## BP2589 DNA-binding protein in Bordetella pertussis [Q7VVQ5]

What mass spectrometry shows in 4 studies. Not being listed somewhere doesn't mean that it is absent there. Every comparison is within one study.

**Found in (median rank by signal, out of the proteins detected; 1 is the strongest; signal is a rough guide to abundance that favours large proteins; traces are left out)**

cultured cells	#1000 of 1500 (3 studies, 980 to 1200)

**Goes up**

iron-depleted vs iron-replete medium, hfq mutant — Bordetella pertussis Tohama I cultured in Steiner-Scholte medium — 2.2× (n=4)

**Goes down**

hfq deletion vs wild type, both in iron-replete medium — Bordetella pertussis Tohama I cultured in Steiner-Scholte medium — 4× (n=4)
JN1 rplN 5'-UTR mutant vs wild type — Bordetella pertussis Tohama I bacterial cells grown in Stainer-Scholte medium — 1.5× (n=3)